**Proximity-labelled neighbours of synaptophysin compared with an ER-anchored control in green monkey COS7 cells (rows 1–385 of 771)**

Synaptophysin, an abundant integral membrane protein of neuronal synaptic vesicles, was expressed ectopically in COS7 fibroblast-like cells from green monkey kidney. It was fused at its cytosolic C-terminus to miniTurboID, which biotinylates nearby proteins. After a brief biotin pulse, labelled proteins were isolated on streptavidin beads and compared with those labelled by miniTurboID anchored on the endoplasmic reticulum.

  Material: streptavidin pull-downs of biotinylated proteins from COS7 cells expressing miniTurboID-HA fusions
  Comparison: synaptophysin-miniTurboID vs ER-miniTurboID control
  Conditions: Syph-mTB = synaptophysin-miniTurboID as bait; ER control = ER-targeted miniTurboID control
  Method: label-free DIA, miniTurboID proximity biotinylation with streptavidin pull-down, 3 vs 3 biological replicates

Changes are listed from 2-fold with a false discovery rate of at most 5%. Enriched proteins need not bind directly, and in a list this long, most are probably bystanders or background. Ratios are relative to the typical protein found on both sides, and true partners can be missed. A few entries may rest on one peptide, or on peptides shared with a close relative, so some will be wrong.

Of 4647 proteins tested, 771 were enriched.

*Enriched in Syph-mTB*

| symbol | protein | factor | q |
| --- | --- | --- | --- |
| EPB41L2 | Erythrocyte membrane protein band 4.1 like 2 | 41x | 2e-05 |
| RAB11FIP5 | Uncharacterized protein | 32x | 2e-05 |
| PACSIN2 | Uncharacterized protein | 30x | 7e-05 |
| PLSCR3 | Phospholipid scramblase | 27x | 0.0007 |
| PODXL | Podocalyxin | 27x | 0.0005 |
| BIN1 | Bridging integrator 1 | 26x | 0.001 |
| AHNAK | AHNAK nucleoprotein | 25x | 2e-05 |
| RAB11FIP1 | C2 domain-containing protein | 21x | 3e-05 |
| MARVELD2 | MARVEL domain-containing protein | 18x | 0.0001 |
| PLEKHG2 | Uncharacterized protein | 17x | 5e-05 |
| RELL1 | RELT like 1 | 17x | 0.0002 |
| RELCH | LisH domain-containing protein | 17x | 5e-05 |
| MICALL1 | Uncharacterized protein | 17x | 0.0004 |
| CTDSP2 | Protein-serine/threonine phosphatase | 16x | 7e-05 |
| PPP1R37 | Uncharacterized protein | 16x | 0.003 |
| EPB41L1 | Erythrocyte membrane protein band 4.1 like 1 | 16x | 2e-05 |
| SNN | Uncharacterized protein | 15x | 7e-05 |
| SH3D19 | Uncharacterized protein | 15x | 5e-05 |
| GPRIN1 | GRIN_C domain-containing protein | 15x | 4e-05 |
| DOCK9 | Dedicator of cytokinesis 9 | 15x | 3e-05 |
| DOCK10 | Dedicator of cytokinesis 10 | 14x | 0.0003 |
| GRIPAP1 | GRIP1 associated protein 1 | 14x | 0.0003 |
| RALGAPA1 | Rap-GAP domain-containing protein | 14x | 7e-05 |
| RALGAPB | Rap-GAP domain-containing protein | 13x | 2e-05 |
| PPL | SH3 domain-containing protein | 13x | 3e-05 |
| LITAF | LITAF domain-containing protein | 13x | 9e-05 |
| FAM171A1 | Uncharacterized protein | 13x | 0.0001 |
| NIBAN2 | PH domain-containing protein | 12x | 4e-05 |
| AP3M2 | AP-3 complex subunit mu-2 | 12x | 2e-05 |
| TBC1D5 | Rab-GAP TBC domain-containing protein | 12x | 5e-05 |
| TPD52L2 | TPD52 like 2 | 12x | 4e-05 |
| PLEKHO2 | PH domain-containing protein | 12x | 0.0007 |
| MINK1 | Uncharacterized protein | 12x | 4e-05 |
| UHRF1BP1L | Chorein_N domain-containing protein | 12x | 9e-05 |
| AGFG1 | ArfGAP with FG repeats 1 | 12x | 5e-05 |
| ARHGAP10 | Rho GTPase activating protein 10 | 12x | 0.0003 |
| FAM135A | DUF676 domain-containing protein | 12x | 0.0001 |
| SNX1 | Sorting nexin-1 | 12x | 5e-05 |
| RABGAP1 | Uncharacterized protein | 12x | 6e-05 |
| AP3M1 | AP-3 complex subunit mu-1 | 11x | 6e-05 |
| AP3B1 | AP-3 complex subunit beta | 11x | 2e-05 |
| SCAMP1 | Secretory carrier-associated membrane protein | 11x | 5e-05 |
| SH3BP4 | Uncharacterized protein | 11x | 2e-05 |
| DEPDC7 | DEP domain containing 7 | 11x | 0.0001 |
| TRAPPC11 | Trafficking protein particle complex subunit 11 | 10x | 7e-05 |
| SEPTIN7 | Septin | 10x | 2e-05 |
| GPR176 | G protein-coupled receptor 176 | 10x | 0.001 |
| RAB11FIP2 | Uncharacterized protein | 10x | 0.002 |
| OTUD7B | Ubiquitinyl hydrolase 1 | 10x | 0.0001 |
| ARFIP1 | AH domain-containing protein | 9.7x | 6e-05 |
| ITSN1 | Uncharacterized protein | 9.6x | 9e-05 |
| PICALM | ENTH domain-containing protein | 9.5x | 3e-05 |
| APPL1 | Uncharacterized protein | 9.4x | 0.0005 |
| TBC1D14 | Rab-GAP TBC domain-containing protein | 9.4x | 0.002 |
| VAMP3 | V-SNARE coiled-coil homology domain-containing protein | 9.4x | 0.0002 |
| A0A0D9S146 | SCY1 like pseudokinase 2 | 9.3x | 5e-05 |
| PPP1R21 | Coiled-coil domain-containing protein 128 | 9.2x | 0.0005 |
| RABEP1 | Uncharacterized protein | 9x | 0.0009 |
| WDR13 | Uncharacterized protein | 9x | 0.0002 |
| WIPF2 | WAS/WASL interacting protein family member 2 | 8.9x | 0.02 |
| TRAPPC6B | Uncharacterized protein | 8.9x | 0.004 |
| ACAP2 | ArfGAP with coiled-coil, ankyrin repeat and PH domains 2 | 8.9x | 0.007 |
| AGFG2 | Arf-GAP domain-containing protein | 8.8x | 0.0005 |
| KIF13B | Uncharacterized protein | 8.8x | 0.0004 |
| SNX6 | Vps5 domain-containing protein | 8.8x | 0.0006 |
| BLOC1S3 | Biogenesis of lysosome-related organelles complex 1 subunit 3 | 8.7x | 0.0002 |
| RASA3 | Uncharacterized protein | 8.7x | 0.0001 |
| FERMT2 | Fermitin family member 2 | 8.6x | 0.0001 |
| FGD6 | Uncharacterized protein | 8.5x | 0.02 |
| CSPG4 | Uncharacterized protein | 8.5x | 3e-05 |
| CD2AP | Uncharacterized protein | 8.4x | 7e-05 |
| DOCK11 | Dedicator of cytokinesis 11 | 8.4x | 0.0001 |
| SH3KBP1 | SH3 domain containing kinase binding protein 1 | 8.4x | 5e-05 |
| SNAP23 | Synaptosomal-associated protein | 8.3x | 7e-05 |
| AP3S1 | AP complex subunit sigma | 8.3x | 0.005 |
| SEPTIN9 | Septin 9 | 8.2x | 2e-05 |
| AP3D1 | AP-3 complex subunit delta | 8.2x | 5e-05 |
| WDCP | WD repeat and coiled-coil-containing protein | 8.1x | 0.0001 |
| AKAP12 | Uncharacterized protein | 8x | 6e-05 |
| WASL | Uncharacterized protein | 7.9x | 0.0001 |
| ZFYVE16 | FYVE-type domain-containing protein | 7.8x | 3e-05 |
| LRBA | LPS responsive beige-like anchor protein | 7.8x | 5e-05 |
| SEPTIN2 | Septin | 7.7x | 0.0006 |
| RABL6 | RAB, member RAS oncogene family like 6 | 7.7x | 0.0001 |
| ARHGEF10 | DH domain-containing protein | 7.6x | 0.0002 |
| EHBP1L1 | Uncharacterized protein | 7.4x | 0.0003 |
| CCDC186 | Uncharacterized protein | 7.4x | 0.0003 |
| STXBP6 | V-SNARE coiled-coil homology domain-containing protein | 7.4x | 0.0002 |
| FERMT1 | PH domain-containing protein | 7.3x | 0.002 |
| DENND4A | DENN domain containing 4A | 7.3x | 9e-05 |
| PPP4R4 | Uncharacterized protein | 7.3x | 0.0003 |
| CDC37L1 | CDC37_M domain-containing protein | 7.3x | 0.004 |
| PPFIA3 | Uncharacterized protein | 7.2x | 0.001 |
| RAB3IL1 | Sec2p domain-containing protein | 7.2x | 6e-05 |
| EHD1 | Uncharacterized protein | 7.2x | 3e-05 |
| OCRL | Phosphoinositide 5-phosphatase | 7.1x | 5e-05 |
| TRAPPC9 | Trafficking protein particle complex 9 | 7.1x | 7e-05 |
| SLC9A3R1 | Na(+)/H(+) exchange regulatory cofactor NHE-RF | 7x | 0.0008 |
| CC2D1B | C2 domain-containing protein | 7x | 0.0003 |
| A0A0D9S142 | Protein kinase domain-containing protein | 7x | 6e-05 |
| APPL2 | Uncharacterized protein | 6.9x | 0.03 |
| VPS50 | Uncharacterized protein | 6.9x | 0.0003 |
| TRAPPC12 | Uncharacterized protein | 6.8x | 7e-05 |
| BCAR3 | Uncharacterized protein | 6.8x | 9e-05 |
| SLC24A2 | Uncharacterized protein | 6.8x | 0.003 |
| MCAM | Uncharacterized protein | 6.7x | 0.003 |
| TAB1 | TGF-beta activated kinase 1 (MAP3K7) binding protein 1 | 6.7x | 0.05 |
| CNOT6L | Poly(A)-specific ribonuclease | 6.7x | 0.0009 |
| AP4M1 | AP-4 complex subunit mu-1 | 6.7x | 3e-05 |
| BICD1 | Uncharacterized protein | 6.7x | 0.0001 |
| SLC30A1 | Uncharacterized protein | 6.6x | 5e-05 |
| PATJ | PATJ crumbs cell polarity complex component | 6.6x | 0.0006 |
| SEPTIN8 | Septin | 6.5x | 0.002 |
| BLOC1S1 | Biogenesis of lysosome-related organelles complex 1 subunit 1 | 6.5x | 0.002 |
| ERBIN | PDZ domain-containing protein | 6.5x | 7e-05 |
| COBLL1 | Cordon-bleu WH2 repeat protein like 1 | 6.5x | 0.0008 |
| TRAPPC8 | Uncharacterized protein | 6.4x | 6e-05 |
| PTPN3 | Tyrosine-protein phosphatase non-receptor type | 6.4x | 0.002 |
| DGKZ | Diacylglycerol kinase | 6.3x | 0.02 |
| ASAP1 | Uncharacterized protein | 6.3x | 0.001 |
| PTPN13 | Uncharacterized protein | 6.3x | 7e-05 |
| SNX3 | Sorting nexin-3 | 6.2x | 6e-05 |
| SBF1 | Uncharacterized protein | 6.2x | 9e-05 |
| EPB41 | Protein 4.1 | 6.2x | 3e-05 |
| ANKRD26 | Uncharacterized protein | 6.2x | 5e-05 |
| TPD52L1 | Uncharacterized protein | 6.2x | 0.0005 |
| TMEM102 | Mab-21 domain-containing protein | 6.1x | 0.004 |
| A0A0D9QXW5 | Cyclin N-terminal domain-containing protein | 6.1x | 4e-05 |
| PTPRJ | Protein-tyrosine-phosphatase | 6.1x | 0.0004 |
| VPS8 | RING-type domain-containing protein | 6.1x | 0.0002 |
| DENND4C | Uncharacterized protein | 6.1x | 3e-05 |
| CCDC8 | Uncharacterized protein | 6.1x | 9e-05 |
| TRAPPC13 | Trafficking protein particle complex subunit 13 | 6x | 9e-05 |
| MTMR6 | Phosphatidylinositol-3-phosphate phosphatase | 6x | 4e-05 |
| PKN2 | Protein kinase C | 6x | 0.0003 |
| ITSN2 | Uncharacterized protein | 6x | 0.001 |
| XPR1 | Uncharacterized protein | 6x | 6e-05 |
| EPS15L1 | Uncharacterized protein | 6x | 5e-05 |
| AFTPH | Clathrin_bdg domain-containing protein | 5.9x | 0.0001 |
| EXOC2 | Exocyst complex component 2 | 5.9x | 7e-05 |
| FAM171A2 | Family with sequence similarity 171 member A2 | 5.9x | 3e-05 |
| AMER1 | Uncharacterized protein | 5.8x | 0.0005 |
| WASHC5 | WASH complex subunit 5 | 5.8x | 0.0001 |
| SLCO4A1 | Solute carrier organic anion transporter family member | 5.7x | 6e-05 |
| FNBP1 | Uncharacterized protein | 5.6x | 0.0009 |
| INPP5F | Uncharacterized protein | 5.6x | 7e-05 |
| ARHGAP31 | Rho-GAP domain-containing protein | 5.6x | 0.0002 |
| ITGA5 | Integrin_alpha2 domain-containing protein | 5.6x | 7e-05 |
| HEATR5B | Uncharacterized protein | 5.5x | 4e-05 |
| FBXO16 | F-box protein 16 | 5.5x | 0.0009 |
| PIKFYVE | 1-phosphatidylinositol-3-phosphate 5-kinase | 5.5x | 7e-05 |
| BCR | BCR activator of RhoGEF and GTPase | 5.5x | 0.0003 |
| MTMR9 | Myotubularin phosphatase domain-containing protein | 5.5x | 4e-05 |
| UHRF1BP1 | Chorein_N domain-containing protein | 5.5x | 9e-05 |
| AP4E1 | AP-4 complex subunit epsilon | 5.5x | 4e-05 |
| SPATA13 | Spermatosis associated 13 | 5.5x | 0.02 |
| SYNJ2 | Phosphoinositide 5-phosphatase | 5.4x | 3e-05 |
| GPSM2 | Uncharacterized protein | 5.4x | 0.002 |
| NDRG1 | N-myc downstream-regulated gene 1 protein | 5.4x | 0.0004 |
| STX16 | t-SNARE coiled-coil homology domain-containing protein | 5.4x | 0.001 |
| VPS37A | VPS37 C-terminal domain-containing protein | 5.4x | 0.0005 |
| CTNND1 | Uncharacterized protein | 5.4x | 5e-05 |
| PTPN14 | Tyrosine-protein phosphatase non-receptor type | 5.4x | 4e-05 |
| WASHC4 | WASH complex subunit 4 | 5.4x | 0.0006 |
| VIPAS39 | Spermatogenesis-defective protein 39 homolog | 5.4x | 7e-05 |
| ZDHHC20 | Palmitoyltransferase | 5.3x | 7e-05 |
| CLINT1 | ENTH domain-containing protein | 5.3x | 7e-05 |
| OPHN1 | Oligophrenin 1 | 5.3x | 0.003 |
| LIN7C | Protein lin-7 homolog | 5.3x | 0.0001 |
| PRAG1 | Protein kinase domain-containing protein | 5.2x | 0.002 |
| SNX2 | Sorting nexin-2 | 5.2x | 5e-05 |
| CASKIN2 | CASK interacting protein 2 | 5.2x | 0.0007 |
| ROR1 | Uncharacterized protein | 5.2x | 0.0002 |
| INPP5B | Phosphoinositide 5-phosphatase | 5.2x | 0.0002 |
| CCDC85C | Uncharacterized protein | 5.1x | 0.0002 |
| NOS1AP | PID domain-containing protein | 5.1x | 7e-05 |
| SOWAHC | Uncharacterized protein | 5.1x | 0.0009 |
| LMTK2 | Protein kinase domain-containing protein | 5.1x | 0.0003 |
| SNX5 | Sorting nexin | 5.1x | 0.0004 |
| TBC1D12 | TBC1 domain family member 12 | 5.1x | 0.006 |
| HSPA12A | Uncharacterized protein | 5.1x | 0.001 |
| VAMP8 | V-SNARE coiled-coil homology domain-containing protein | 5.1x | 0.03 |
| TRAPPC10 | Uncharacterized protein | 5.1x | 0.0001 |
| KIF21A | Kinesin motor domain-containing protein | 5.1x | 0.002 |
| FNBP1L | Formin-binding protein 1-like | 5.1x | 0.0003 |
| DNAJC13 | J domain-containing protein | 5x | 5e-05 |
| LAMTOR1 | Late endosomal/lysosomal adaptor and MAPK and MTOR activator 1 | 5x | 0.0006 |
| ABI2 | Abl interactor 2 | 5x | 0.003 |
| EHBP1 | Uncharacterized protein | 5x | 6e-05 |
| EPB41L4B | FERM domain-containing protein | 5x | 0.0002 |
| PPFIA1 | Uncharacterized protein | 5x | 9e-05 |
| TSC2 | Rap-GAP domain-containing protein | 5x | 7e-05 |
| DLG1 | Uncharacterized protein | 4.9x | 0.0001 |
| ADD1 | Aldolase_II domain-containing protein | 4.9x | 0.002 |
| NCKAP5L | NCKAP5 domain-containing protein | 4.9x | 4e-05 |
| PLCB3 | 1-phosphatidylinositol 4,5-bisphosphate phosphodiesterase | 4.9x | 7e-05 |
| PDLIM1 | PDZ and LIM domain 1 | 4.9x | 0.001 |
| MYOF | Myoferlin | 4.9x | 4e-05 |
| STEAP3 | Uncharacterized protein | 4.9x | 0.0006 |
| WDR20 | Uncharacterized protein | 4.9x | 0.0003 |
| AP4B1 | AP complex subunit beta | 4.9x | 0.0009 |
| SEMA4C | Uncharacterized protein | 4.9x | 0.0002 |
| FCHO2 | F-BAR domain only protein 2 | 4.9x | 0.0008 |
| AFDN | Uncharacterized protein | 4.9x | 0.0007 |
| PLEKHA5 | Uncharacterized protein | 4.8x | 0.0001 |
| SCRIB | Scribble planar cell polarity protein | 4.8x | 0.0002 |
| PARD6B | Uncharacterized protein | 4.7x | 7e-05 |
| SYNRG | Synergin gamma | 4.7x | 0.0002 |
| VGF | Uncharacterized protein | 4.7x | 0.005 |
| SNTB2 | Syntrophin beta 2 | 4.7x | 0.0006 |
| SLK | Non-specific serine/threonine protein kinase | 4.6x | 0.0001 |
| DEPDC1B | Uncharacterized protein | 4.6x | 0.002 |
| LPP | LIM domain containing preferred translocation partner in lipoma | 4.6x | 5e-05 |
| CARMIL1 | Capping protein regulator and myosin 1 linker 1 | 4.6x | 0.001 |
| ANKRD50 | Uncharacterized protein | 4.6x | 6e-05 |
| VPS45 | Uncharacterized protein | 4.6x | 0.0001 |
| VPS53 | Vacuolar protein sorting-associated protein 53 homolog | 4.6x | 0.0002 |
| A0A0D9R8R4 | L27 domain-containing protein | 4.6x | 0.0003 |
| CLDND1 | Uncharacterized protein | 4.5x | 0.002 |
| AKAP13 | A-kinase anchoring protein 13 | 4.5x | 7e-05 |
| ARAP3 | ArfGAP with RhoGAP domain, ankyrin repeat and PH domain 3 | 4.5x | 0.0006 |
| TIAM2 | TIAM Rac1 associated GEF 2 | 4.5x | 0.0005 |
| CXADR | CXADR Ig-like cell adhesion molecule | 4.5x | 0.0001 |
| GGA2 | Uncharacterized protein | 4.5x | 0.0003 |
| ZDHHC5 | Palmitoyltransferase | 4.5x | 0.0002 |
| USP46 | USP domain-containing protein | 4.5x | 0.0002 |
| EHD4 | Uncharacterized protein | 4.5x | 6e-05 |
| BNIP2 | BCL2 interacting protein 2 | 4.5x | 0.001 |
| C1orf198 | DUF4706 domain-containing protein | 4.5x | 0.001 |
| TSC1 | Uncharacterized protein | 4.5x | 7e-05 |
| RASAL2 | RAS protein activator like 2 | 4.4x | 7e-05 |
| USP31 | Ubiquitin specific peptidase 31 | 4.4x | 0.0007 |
| VPS33B | Vacuolar protein sorting-associated protein 33B | 4.4x | 7e-05 |
| ANKS6 | Ankyrin repeat and sterile alpha motif domain containing 6 | 4.4x | 0.008 |
| SHROOM3 | Uncharacterized protein | 4.4x | 0.0005 |
| GID8 | Uncharacterized protein | 4.4x | 0.004 |
| WWC2 | Uncharacterized protein | 4.4x | 0.002 |
| SH3BP5 | Uncharacterized protein | 4.4x | 0.0002 |
| PPFIBP1 | Uncharacterized protein | 4.4x | 7e-05 |
| MB21D2 | Mab-21 domain-containing protein | 4.4x | 6e-05 |
| VPS51 | Vacuolar protein sorting-associated protein 51 homolog | 4.4x | 0.0001 |
| ARPIN | Arpin | 4.3x | 8e-05 |
| TBC1D10A | Rab-GAP TBC domain-containing protein | 4.3x | 0.04 |
| EHD3 | Uncharacterized protein | 4.3x | 7e-05 |
| APC | Uncharacterized protein | 4.3x | 0.001 |
| UTRN | Uncharacterized protein | 4.3x | 0.0002 |
| GNA12 | Uncharacterized protein | 4.3x | 0.002 |
| MPP5 | MAGUK p55 subfamily member 5 | 4.3x | 0.0005 |
| ARFIP2 | AH domain-containing protein | 4.3x | 0.0004 |
| CNOT3 | Uncharacterized protein | 4.3x | 0.0005 |
| KIF16B | Kinesin-like protein KIF16B | 4.3x | 9e-05 |
| A0A0D9RRH6 | Trafficking protein particle complex subunit 2 | 4.2x | 0.002 |
| WASHC3 | Coiled-coil domain-containing protein 53 | 4.2x | 0.001 |
| GGA3 | Uncharacterized protein | 4.2x | 0.0007 |
| ECE1 | Endothelin-converting enzyme 1 | 4.2x | 0.0001 |
| MCC | Uncharacterized protein | 4.2x | 0.002 |
| CLIP3 | Uncharacterized protein | 4.2x | 0.002 |
| EXOC6 | Exocyst complex component | 4.2x | 0.002 |
| BRCC3 | Lys-63-specific deubiquitinase | 4.1x | 0.002 |
| RUSC2 | Uncharacterized protein | 4.1x | 0.03 |
| BLOC1S5 | Biogenesis of lysosome-related organelles complex 1 subunit 5 | 4.1x | 0.0006 |
| BAIAP2 | Brain-specific angiogenesis inhibitor 1-associated protein 2 | 4.1x | 0.007 |
| MAP4K4 | Mitogen-activated protein kinase kinase kinase kinase 4 | 4.1x | 7e-05 |
| EXOC4 | Exocyst complex component Sec8 | 4.1x | 8e-05 |
| SLC4A7 | Anion exchange protein | 4.1x | 0.0003 |
| DIAPH2 | Diaphanous related formin 2 | 4.1x | 0.0002 |
| GOLGA4 | GRIP domain-containing protein | 4.1x | 0.0002 |
| DNAJC6 | Uncharacterized protein | 4.1x | 0.0004 |
| SNTB1 | Uncharacterized protein | 4.1x | 0.003 |
| CEMIP2 | Hyaluronoglucosaminidase | 4.1x | 5e-05 |
| DMXL2 | Uncharacterized protein | 4x | 0.0002 |
| WDR7 | Uncharacterized protein | 4x | 0.0005 |
| TBCK | Uncharacterized protein | 4x | 0.005 |
| DAAM1 | Uncharacterized protein | 4x | 0.003 |
| VAC14 | Protein VAC14 homolog | 4x | 7e-05 |
| ARHGAP29 | Uncharacterized protein | 4x | 0.0002 |
| PCDH7 | Protocadherin 7 | 4x | 0.0009 |
| SEPTIN10 | Septin | 4x | 0.0006 |
| A0A0D9R114 | Ubiquitinyl hydrolase 1 | 4x | 0.0002 |
| TNK2 | Non-specific protein-tyrosine kinase | 4x | 0.004 |
| A0A0D9S085 | PB1 domain-containing protein | 4x | 0.009 |
| CCM2 | PID domain-containing protein | 4x | 0.004 |
| ANKS3 | SAM domain-containing protein | 4x | 0.0009 |
| CDC42EP3 | CRIB domain-containing protein | 3.9x | 0.0003 |
| TRAPPC1 | Trafficking protein particle complex subunit | 3.9x | 0.0007 |
| SPAG1 | RPAP3_C domain-containing protein | 3.9x | 0.001 |
| FIG4 | SAC domain-containing protein | 3.9x | 0.0001 |
| BICD2 | Uncharacterized protein | 3.9x | 0.0001 |
| PACS1 | Uncharacterized protein | 3.9x | 7e-05 |
| PTCH1 | SSD domain-containing protein | 3.9x | 0.02 |
| RUFY1 | RUN and FYVE domain containing 1 | 3.9x | 0.0002 |
| ANKRD40 | Uncharacterized protein | 3.9x | 0.002 |
| STXBP3 | Uncharacterized protein | 3.9x | 0.0002 |
| CNOT2 | NOT2_3_5 domain-containing protein | 3.9x | 7e-05 |
| ARFGEF2 | SEC7 domain-containing protein | 3.8x | 0.0001 |
| GCC2 | GRIP domain-containing protein | 3.8x | 0.002 |
| MTSS2 | IMD domain-containing protein | 3.8x | 0.0006 |
| CBL | E3 ubiquitin-protein ligase CBL | 3.8x | 0.002 |
| NF2 | FERM domain-containing protein | 3.8x | 0.005 |
| ATP2B4 | Calcium-transporting ATPase | 3.8x | 0.002 |
| ROCK2 | Rho-associated protein kinase | 3.8x | 0.0007 |
| GPRC5C | G_PROTEIN_RECEP_F3_4 domain-containing protein | 3.8x | 0.002 |
| PARD3 | Uncharacterized protein | 3.8x | 7e-05 |
| TNKS1BP1 | Tankyrase 1 binding protein 1 | 3.8x | 0.0002 |
| CLEC16A | FPL domain-containing protein | 3.8x | 0.0004 |
| HTT | Uncharacterized protein | 3.8x | 0.0001 |
| ABR | Active breakpoint cluster region-related protein | 3.8x | 0.0003 |
| VPS54 | Vacuolar protein sorting-associated protein 54 | 3.8x | 0.0009 |
| SNX9 | Sorting nexin | 3.8x | 9e-05 |
| TRAPPC3 | Trafficking protein particle complex subunit | 3.8x | 7e-05 |
| PI4KB | Uncharacterized protein | 3.7x | 0.0002 |
| MPZL1 | Ig-like domain-containing protein | 3.7x | 0.0006 |
| UBAP1 | Uncharacterized protein | 3.7x | 0.0006 |
| WASF2 | Wiskott-Aldrich syndrome protein family member | 3.7x | 0.0001 |
| CDKL5 | Cyclin dependent kinase like 5 | 3.7x | 0.002 |
| ARHGEF18 | Rho/Rac guanine nucleotide exchange factor 18 | 3.7x | 0.003 |
| SLC4A4 | Anion exchange protein | 3.7x | 0.002 |
| ADD3 | Aldolase_II domain-containing protein | 3.7x | 0.0005 |
| TTC7A | Uncharacterized protein | 3.7x | 0.008 |
| SPAG9 | Sperm associated antigen 9 | 3.7x | 7e-05 |
| ABCC5 | Uncharacterized protein | 3.7x | 0.0001 |
| SLC12A7 | Uncharacterized protein | 3.7x | 0.0001 |
| ARHGAP35 | Uncharacterized protein | 3.7x | 0.0006 |
| DMXL1 | Uncharacterized protein | 3.6x | 0.0003 |
| CNOT9 | CCR4-NOT transcription complex subunit 9 | 3.6x | 0.0005 |
| RIN2 | Uncharacterized protein | 3.6x | 0.003 |
| CDC42BPA | Non-specific serine/threonine protein kinase | 3.6x | 7e-05 |
| FLVCR1 | MFS domain-containing protein | 3.6x | 9e-05 |
| SHB | SH2 domain-containing protein | 3.6x | 7e-05 |
| TNS3 | Uncharacterized protein | 3.6x | 0.0004 |

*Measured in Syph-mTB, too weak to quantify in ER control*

| gene name | protein name | replicates detected |
| --- | --- | --- |
| RIN3 | Ras and Rab interactor 3 | 3/3 |
| PIP5K1C | PIPK domain-containing protein | 3/3 |
| WIPF1 | WH2 domain-containing protein | 3/3 |
| AP3B2 | AP-3 complex subunit beta | 3/3 |
| SLCO3A1 | Solute carrier organic anion transporter family member | 3/3 |
| ARHGAP32 | Rho GTPase activating protein 32 | 3/3 |
| SPRY4 | Sprouty RTK signaling antagonist 4 | 3/3 |
| A0A0D9RZ68 | Neurobeachin | 3/3 |
| ARHGAP44 | Uncharacterized protein | 3/3 |
| SMAP1 | Arf-GAP domain-containing protein | 3/3 |
| ZFYVE9 | Zinc finger FYVE domain-containing protein | 3/3 |
| SCHIP1 | SCHIP-1 domain-containing protein | 3/3 |
| TRAPPC6A | Trafficking protein particle complex 6A | 3/3 |
| A0A0D9RKV3 | SHC adaptor protein 2 | 3/3 |
| SPIRE2 | Spire type actin nucleation factor 2 | 3/3 |
| GAB1 | PH domain-containing protein | 3/3 |
| AKTIP | UBC core domain-containing protein | 3/3 |
| FAM171B | Uncharacterized protein | 3/3 |
| FGD1 | FYVE, RhoGEF and PH domain containing 1 | 3/3 |
| DENND6A | UDENN domain-containing protein | 3/3 |
| ROGDI | Protein rogdi homolog | 3/3 |
| MTSS1 | MTSS I-BAR domain containing 1 | 3/3 |
| CDC42EP4 | CRIB domain-containing protein | 3/3 |
| OCLN | Occludin | 3/3 |
| STXBP1 | Uncharacterized protein | 3/3 |
| TNFRSF8 | TNF receptor superfamily member 8 | 3/3 |
| ARHGAP11A | Rho-GAP domain-containing protein | 3/3 |
| CD99L2 | Uncharacterized protein | 3/3 |
| MYRF | Myelin regulatory factor | 3/3 |
| SORBS1 | Sorbin and SH3 domain containing 1 | 3/3 |
| MTMR8 | Phosphatidylinositol-3-phosphate phosphatase | 3/3 |
| ANK3 | Ankyrin 3 | 3/3 |
| VPS26A | Uncharacterized protein | 3/3 |
| A0A0D9S453 | Baculoviral IAP repeat-containing protein 5 | 3/3 |
| CIAPIN1 | Anamorsin | 3/3 |
| ARHGEF26 | Uncharacterized protein | 3/3 |
| SH2B1 | SH2 domain-containing protein | 3/3 |
| MRC2 | Uncharacterized protein | 3/3 |
| SLC20A2 | Phosphate transporter | 3/3 |
| NCOA7 | Uncharacterized protein | 3/3 |
| SFN | 14_3_3 domain-containing protein | 3/3 |
| RBSN | Uncharacterized protein | 3/3 |
| TOGARAM1 | Uncharacterized protein | 3/3 |
| CPNE8 | Uncharacterized protein | 3/3 |
| CEP85L | Uncharacterized protein | 3/3 |
| SLC22A5 | MFS domain-containing protein | 3/3 |
| RMND5B | RING-type E3 ubiquitin transferase | 3/3 |
| ARAP2 | Uncharacterized protein | 3/3 |
| EEA1 | Uncharacterized protein | 3/3 |
| CBS | Cystathionine beta-synthase | 3/3 |
| HMGN4 | Uncharacterized protein | 3/3 |
| TEPSIN | TEPSIN adaptor related protein complex 4 accessory protein | 3/3 |
| AKAP5 | AKAP_CAM_BD domain-containing protein | 3/3 |
| CEP89 | Uncharacterized protein | 3/3 |
| NRDC | Uncharacterized protein | 3/3 |

Much of the top of the list belongs to endocytic and recycling-endosome machinery: the membrane-bending BAR-domain proteins BIN1 (amphiphysin 2) and PACSIN2, the Rab11 effectors RAB11FIP1 and RAB11FIP5, and MICALL1. This fits a housekeeping recycling pathway that synaptophysin vesicles enter in non-neuronal cells. As the reference is an ER-bound enzyme, part of the enrichment reflects post-Golgi membranes in general.